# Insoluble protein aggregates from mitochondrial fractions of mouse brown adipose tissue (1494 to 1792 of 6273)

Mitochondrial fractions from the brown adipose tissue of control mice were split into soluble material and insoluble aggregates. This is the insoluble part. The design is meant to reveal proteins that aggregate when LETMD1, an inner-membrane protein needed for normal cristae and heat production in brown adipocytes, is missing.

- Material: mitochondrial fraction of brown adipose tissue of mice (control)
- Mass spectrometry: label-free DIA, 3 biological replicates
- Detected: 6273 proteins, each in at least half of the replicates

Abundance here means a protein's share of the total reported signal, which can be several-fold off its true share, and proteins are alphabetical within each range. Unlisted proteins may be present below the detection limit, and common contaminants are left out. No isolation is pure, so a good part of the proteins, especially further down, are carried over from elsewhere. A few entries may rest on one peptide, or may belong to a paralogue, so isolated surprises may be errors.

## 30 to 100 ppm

| symbol | description |
| --- | --- |
| Aars1 | Alanine--tRNA ligase, cytoplasmic |
| Abca9 | ATP-binding cassette sub-family A member 9 |
| Abcb6 | ATP-binding cassette sub-family B member 6 |
| Acot2 | Acyl-coenzyme A thioesterase 2, mitochondrial |
| Acox3 | Peroxisomal acyl-coenzyme A oxidase 3 |
| Actr2 | Actin-related protein 2 |
| Actr3b | Actin-related protein 3B |
| Afdn | Afadin |
| Ahcyl1 | S-adenosylhomocysteine hydrolase-like protein 1 |
| Aip | AH receptor-interacting protein |
| Akr1b10 | Aldo-keto reductase family 1, member B10 (aldose reductase) |
| Aldh1l1 | Cytosolic 10-formyltetrahydrofolate dehydrogenase |
| Aldh3b2 | Aldehyde dehydrogenase family 3 member B2 |
| Aldh9a1 | 4-trimethylaminobutyraldehyde dehydrogenase |
| Alg5 | Dolichyl-phosphate beta-glucosyltransferase |
| Amacr | Alpha-methylacyl-CoA racemase |
| Amfr | E3 ubiquitin-protein ligase AMFR |
| Ano6 | Anoctamin-6 |
| Anpep | Aminopeptidase N |
| Ap2s1 | AP-2 complex subunit sigma |
| Ap3m1 | AP-3 complex subunit mu-1 |
| Api5 | Apoptosis inhibitor 5 |
| Arfgef2 | Brefeldin A-inhibited guanine nucleotide-exchange protein 2 |
| Arhgap17 | Rho GTPase-activating protein 17 |
| Arhgdia | Rho GDP-dissociation inhibitor 1 |
| Arhgef1 | Rho guanine nucleotide exchange factor 1 |
| Arhgef6 | Rho guanine nucleotide exchange factor 6 |
| Atg3 | Ubiquitin-like-conjugating enzyme ATG3 |
| Atp2b1 | Plasma membrane calcium-transporting ATPase 1 |
| Atp2b4 | Plasma membrane calcium-transporting ATPase 4 |
| Atp5f1e | ATP synthase F(1) complex subunit epsilon, mitochondrial |
| Atp6v0a2 | V-type proton ATPase 116 kDa subunit a 2 |
| Atp8a1 | Phospholipid-transporting ATPase |
| Atrn | Attractin |
| Bak1 | Bcl-2 homologous antagonist/killer |
| Bpnt2 | Golgi-resident adenosine 3',5'-bisphosphate 3'-phosphatase |
| Cask | Peripheral plasma membrane protein CASK |
| Cast | Calpastatin |
| Cct4 | T-complex protein 1 subunit delta |
| Cd300lg | CMRF35-like molecule 9 |
| Cd38 | ADP-ribosyl cyclase/cyclic ADP-ribose hydrolase 1 |
| Cd44 | CD44 antigen |
| Cd59a | CD59A glycoprotein |
| Chmp1a | Charged multivesicular body protein 1a |
| Chmp5 | Charged multivesicular body protein 5 |
| Clasp1 | CLIP-associating protein 1 |
| Clasp2 | CLIP-associating protein 2 |
| Clic5 | Chloride intracellular channel protein 5 |
| Clint1 | Clathrin interactor 1 |
| Cmc2 | COX assembly mitochondrial protein 2 homolog |
| Cmpk2 | UMP-CMP kinase 2, mitochondrial |
| Coa7 | Cytochrome c oxidase assembly factor 7 |
| Cobll1 | Cordon-bleu protein-like 1 |
| Col1a2 | Collagen alpha-2(I) chain |
| Col6a2 | Collagen alpha-2(VI) chain |
| Cope | Coatomer subunit epsilon |
| Cox19 | Cytochrome c oxidase assembly protein COX19 |
| Cox7c | Cytochrome c oxidase subunit 7C, mitochondrial |
| Cox8b | Cytochrome c oxidase subunit 8B, mitochondrial |
| Crmp1 | Dihydropyrimidinase-related protein 1 |
| Csnk2a1 | Casein kinase II subunit alpha |
| Cstb | Cystatin-B |
| Cuta | Protein CutA |
| Cxadr | Coxsackievirus and adenovirus receptor homolog |
| Cyp2d22 | Cytochrome P450 CYP2D22 |
| Cyp4v2 | Cytochrome P450 4V2 |
| Cyp51a1 | Lanosterol 14-alpha demethylase |
| Dars1 | Aspartate--tRNA ligase, cytoplasmic |
| Ddb1 | DNA damage-binding protein 1 |
| Ddx39b | Spliceosome RNA helicase Ddx39b |
| Ddx3y | ATP-dependent RNA helicase DDX3Y |
| Dnajc15 | DnaJ homolog subfamily C member 15 |
| Dnajc2 | DnaJ homolog subfamily C member 2 |
| Dnajc28 | DnaJ homolog subfamily C member 28 |
| Dnajc4 | DnaJ homolog subfamily C member 4 |
| Dnajc9 | DnaJ homolog subfamily C member 9 |
| Dstn | Destrin |
| Dync1li2 | Cytoplasmic dynein 1 light intermediate chain 2 |
| Efnb1 | Ephrin-B1 |
| Ei24 | Etoposide-induced protein 2.4 |
| Eif2s2 | Eukaryotic translation initiation factor 2 subunit 2 |
| Eif3f | Eukaryotic translation initiation factor 3 subunit F |
| Eif4a1 | Eukaryotic initiation factor 4A-I |
| Elmo2 | Engulfment and cell motility protein 2 |
| Enpep | Glutamyl aminopeptidase |
| Ephx1 | Epoxide hydrolase 1 |
| Erbin | Erbin |
| Erh | Enhancer of rudimentary homolog |
| Ethe1 | Persulfide dioxygenase ETHE1, mitochondrial |
| Exoc1 | Exocyst complex component 1 |
| Exoc3 | Exocyst complex component 3 |
| Fam234a | Protein FAM234A |
| Fdxr | NADPH:adrenodoxin oxidoreductase, mitochondrial |
| Fitm2 | Acyl-coenzyme A diphosphatase FITM2 |
| Gbp2 | Guanylate-binding protein 2 |
| Gcsh | Glycine cleavage system H protein, mitochondrial |
| Glg1 | Golgi apparatus protein 1 |
| Gm20441 | Predicted gene 20441 |
| Gna11 | Guanine nucleotide-binding protein subunit alpha-11 |
| Gnpat | Dihydroxyacetone phosphate acyltransferase |
| Gorasp2 | Golgi reassembly-stacking protein 2 |
| Gosr1 | Golgi SNAP receptor complex member 1 |
| Gsto1 | Glutathione S-transferase omega-1 |
| Gstz1 | Maleylacetoacetate isomerase |
| H1-0 | Histone H1.0 |
| H1-4 | Histone H1.4 |
| H2-Q10 | H-2 class I histocompatibility antigen, Q10 alpha chain |
| Hacl1 | 2-hydroxyacyl-CoA lyase 1 |
| Hars1 | Histidine--tRNA ligase, cytoplasmic |
| Hint3 | Adenosine 5'-monophosphoramidase HINT3 |
| Hip1 | Huntingtin-interacting protein 1 |
| Hmgb3 | High mobility group protein B3 |
| Hnrnpc | Heterogeneous nuclear ribonucleoproteins C1/C2 |
| Hras | GTPase HRas |
| Hspa14 | Heat shock 70 kDa protein 14 |
| Hspa2 | Heat shock-related 70 kDa protein 2 |
| Iars1 | Isoleucine--tRNA ligase, cytoplasmic |
| Ide | Insulin-degrading enzyme |
| Ifrd2 | Interferon-related developmental regulator 2 |
| Igha | Immunoglobulin heavy constant alpha |
| Isca1 | Iron-sulfur cluster assembly 1 homolog, mitochondrial |
| Isoc2b | Isochorismatase domain-containing protein 2B |
| Itpa | Inosine triphosphate pyrophosphatase |
| Jchain | Immunoglobulin J chain |
| Kcnq1 | Potassium voltage-gated channel subfamily KQT member 1 |
| Larp4 | La-related protein 4 |
| Lcp1 | Plastin-2 |
| Ldah | Lipid droplet-associated hydrolase |
| Lman2l | VIP36-like protein |
| Lmf1 | Lipase maturation factor 1 |
| Lrpap1 | Alpha-2-macroglobulin receptor-associated protein |
| Lrrc47 | Leucine-rich repeat-containing protein 47 |
| Luc7l3 | Luc7-like protein 3 |
| Macf1 | Microtubule-actin cross-linking factor 1 |
| Mcat | Malonyl-CoA-acyl carrier protein transacylase, mitochondrial |
| Mcee | Methylmalonyl-CoA epimerase, mitochondrial |
| Mcts1 | Malignant T-cell-amplified sequence 1 |
| Mfn1 | Mitofusin-1 |
| Mia3 | Transport and Golgi organization protein 1 homolog |
| Mpp7 | MAGUK p55 subfamily member 7 |
| Mrpl2 | Large ribosomal subunit protein uL2m |
| Mrpl32 | Large ribosomal subunit protein bL32m |
| Mrpl52 | Large ribosomal subunit protein mL52 |
| Mrpl57 | Large ribosomal subunit protein mL63 |
| Mrps12 | Small ribosomal subunit protein uS12m |
| Mrps18c | Small ribosomal subunit protein bS18m |
| Mrps35 | 28S ribosomal protein S35, mitochondrial |
| Mrs2 | Magnesium transporter MRS2 homolog, mitochondrial |
| mt-Co3 | Cytochrome c oxidase subunit 3 |
| Mthfd1 | C-1-tetrahydrofolate synthase, cytoplasmic |
| Mtnd5 | NADH-ubiquinone oxidoreductase chain 5 |
| Mul1 | Mitochondrial ubiquitin ligase activator of NFKB 1 |
| Myl11 | Myosin regulatory light chain 11 |
| Myof | Myoferlin |
| Naxd | ATP-dependent (S)-NAD(P)H-hydrate dehydratase |
| Nbas | Neuroblastoma-amplified sequence |
| Nckap1 | Nck-associated protein 1 |
| Ncln | BOS complex subunit NCLN |
| Ncstn | Nicastrin |
| Ndufaf5 | Arginine-hydroxylase NDUFAF5, mitochondrial |
| Nedd4l | HECT-type E3 ubiquitin transferase |
| Nfs1 | Cysteine desulfurase |
| Nmi | N-myc-interactor |
| Nmnat3 | Nicotinamide/nicotinic acid mononucleotide adenylyltransferase 3 |
| Noa1 | Nitric oxide-associated protein 1 |
| Nos3 | Nitric oxide synthase 3 |
| Ntrk2 | BDNF/NT-3 growth factors receptor |
| Ntrk3 | NT-3 growth factor receptor |
| Nudt13 | NAD(P)H pyrophosphatase NUDT13, mitochondrial |
| Numb | Protein numb homolog |
| Ola1 | Obg-like ATPase 1 |
| Osbp | Oxysterol-binding protein 1 |
| P2rx4 | P2X purinoceptor |
| Pacs1 | Phosphofurin acidic cluster sorting protein 1 |
| Paics | Bifunctional phosphoribosylaminoimidazole carboxylase/phosphoribosylaminoimidazole succinocarboxamide synthetase |
| Park7 | Parkinson disease protein 7 homolog |
| Parp1 | Poly [ADP-ribose] polymerase |
| Pars2 | Probable proline--tRNA ligase, mitochondrial |
| Pex1 | Peroxisomal ATPase PEX1 |
| Pex5 | Peroxisomal targeting signal 1 receptor |
| Pex6 | Peroxisomal ATPase PEX6 |
| Pgam2 | Phosphoglycerate mutase 2 |
| Pgls | 6-phosphogluconolactonase |
| Pgm1 | Phosphoglucomutase-1 |
| Pgs1 | CDP-diacylglycerol--glycerol-3-phosphate 3-phosphatidyltransferase, mitochondrial |
| Phka2 | Phosphorylase b kinase regulatory subunit alpha, liver isoform |
| Phyh | Phytanoyl-CoA dioxygenase, peroxisomal |
| Pi4k2a | Phosphatidylinositol 4-kinase type 2-alpha |
| Pigs | GPI-anchor transamidase component PIGS |
| Plec | Plectin |
| Plpbp | Pyridoxal phosphate homeostasis protein |
| Pnpla8 | Calcium-independent phospholipase A2-gamma |
| Pnpt1 | Polyribonucleotide nucleotidyltransferase 1, mitochondrial |
| Pon1 | Serum paraoxonase/arylesterase 1 |
| Ppfibp1 | Liprin-beta-1 |
| Ppp1r9b | Neurabin-2 |
| Prkra | Interferon-inducible double-stranded RNA-dependent protein kinase activator A |
| Psmb2 | Proteasome subunit beta type-2 |
| Psmb6 | Proteasome subunit beta type-6 |
| Psmc6 | 26S proteasome regulatory subunit 10B |
| Psmd11 | 26S proteasome non-ATPase regulatory subunit 11 |
| Psmd6 | 26S proteasome non-ATPase regulatory subunit 6 |
| Ptges3 | Prostaglandin E synthase 3 |
| Pvalb | Parvalbumin alpha |
| Pzp | Pregnancy zone protein |
| Q8BGK9 | Uncharacterized protein C3orf18 homolog |
| Q8WUR0 | Protein C19orf12 homolog |
| Rab22a | Ras-related protein Rab-22A |
| Rab29 | Ras-related protein Rab-7L1 |
| Rab35 | Ras-related protein Rab-35 |
| Rab3gap1 | Rab3 GTPase-activating protein catalytic subunit |
| Rab6b | Ras-related protein Rab-6B |
| Ralb | Ras-related protein Ral-B |
| Ranbp2 | E3 SUMO-protein ligase RanBP2 |
| Rasa3 | Ras GTPase-activating protein 3 |
| Rdh13 | Retinol dehydrogenase 13 |
| Retreg3 | Reticulophagy regulator 3 |
| Rock2 | Rho-associated protein kinase 2 |
| Rps27a | Ubiquitin-ribosomal protein eS31 fusion protein |
| Rras2 | Ras-related protein R-Ras2 |
| Ryr1 | Ryanodine receptor 1 |
| Sbno1 | Protein strawberry notch homolog 1 |
| Scoc | Short coiled-coil protein |
| Scyl1 | N-terminal kinase-like protein |
| Sec11a | Signal peptidase complex catalytic subunit SEC11A |
| Sec23b | Protein transport protein Sec23B |
| Sec63 | Translocation protein SEC63 homolog |
| Setd3 | Actin-histidine N-methyltransferase |
| Sfpq | Splicing factor, proline- and glutamine-rich |
| Sh3glb2 | Endophilin-B2 |
| Slc12a2 | Solute carrier family 12 member 2 |
| Slc12a7 | Solute carrier family 12 member 7 |
| Slc22a3 | Solute carrier family 22 member 3 |
| Slc25a23 | Mitochondrial adenyl nucleotide antiporter SLC25A23 |
| Slc25a32 | Solute carrier family 25 member 32 |
| Smad3 | Mothers against decapentaplegic homolog 3 |
| Snapin | SNARE-associated protein Snapin |
| Sntb1 | Beta-1-syntrophin |
| Spcs1 | Microsomal signal peptidase 12 kDa subunit |
| Spcs2 | Signal peptidase complex subunit 2 |
| Srp14 | Signal recognition particle 14 kDa protein |
| Srp54c | Signal recognition particle 54 kDa protein |
| Ssb | Lupus La protein homolog |
| St13 | Hsc70-interacting protein |
| Stub1 | E3 ubiquitin-protein ligase CHIP |
| Stx17 | Syntaxin-17 |
| Stx4 | Syntaxin-4 |
| Sumo2/Sumo3 | Small ubiquitin-related modifier 2 |
| Suox | Sulfite oxidase, mitochondrial |
| Svip | Small VCP/p97-interacting protein |
| Syngr1 | Synaptogyrin-1 |
| Tardbp | TAR DNA-binding protein 43 |
| Tars2 | Threonine--tRNA ligase, mitochondrial |
| Tbc1d17 | TBC1 domain family member 17 |
| Thbs1 | Thrombospondin-1 |
| Tm9sf2 | Transmembrane 9 superfamily member 2 |
| Tmem109 | Voltage-gated monoatomic cation channel TMEM109 |
| Tmem120b | Transmembrane protein 120B |
| Tmem135 | Transmembrane protein 135 |
| Tmem222 | Transmembrane protein 222 |
| Tmem242 | Transmembrane protein 242 |
| Tmem33 | Transmembrane protein 33 |
| Tmem59 | Transmembrane protein 59 |
| Tns2 | Tensin-2 |
| Tnxb | Tenascin XB |
| Tomm5 | Mitochondrial import receptor subunit TOM5 homolog |
| Tpp1 | Tripeptidyl-peptidase 1 |
| Treml1 | Trem-like transcript 1 protein |
| Trim28 | Transcription intermediary factor 1-beta |
| Trmt10c | tRNA methyltransferase 10 homolog C |
| Trmu | Mitochondrial tRNA-specific 2-thiouridylase 1 |
| Tst | Thiosulfate sulfurtransferase |
| Tuba1c | Tubulin alpha-1C chain |
| Tubb6 | Tubulin beta-6 chain |
| Txndc12 | Thioredoxin domain-containing protein 12 |
| Ube2j1 | Ubiquitin-conjugating enzyme E2 J1 |
| Ube2m | NEDD8-conjugating enzyme Ubc12 |
| Ube4a | Ubiquitin conjugation factor E4 A |
| Ubr4 | E3 ubiquitin-protein ligase UBR4 |
| Ufd1 | Ubiquitin recognition factor in ER-associated degradation protein 1 |
| Ugp2 | UTP--glucose-1-phosphate uridylyltransferase |
| Uqcc3 | Ubiquinol-cytochrome-c reductase complex assembly factor 3 |
| Uqcc6 | Ubiquinol-cytochrome c reductase complex assembly factor 6 |
| Uso1 | General vesicular transport factor p115 |
| Usp5 | Ubiquitin carboxyl-terminal hydrolase 5 |
| Vac14 | Protein VAC14 homolog |
| Vkorc1l1 | Vitamin K epoxide reductase complex subunit 1-like protein 1 |
| Vldlr | Very low-density lipoprotein receptor |
| Vps13d | Vacuolar protein sorting 13D |
| Vps16 | Vacuolar protein sorting-associated protein 16 homolog |
| Vps26a | Vacuolar protein sorting-associated protein 26A |
| Vps33a | Vacuolar protein sorting-associated protein 33A |
| Vwf | von Willebrand factor |
| Wars1 | Tryptophan--tRNA ligase, cytoplasmic |
| Wdr24 | GATOR2 complex protein WDR24 |
| Wdr81 | WD repeat-containing protein 81 |
| Yars1 | Tyrosine--tRNA ligase, cytoplasmic |
| Yars2 | Tyrosine--tRNA ligase, mitochondrial |
| Ywhah | 14-3-3 protein eta |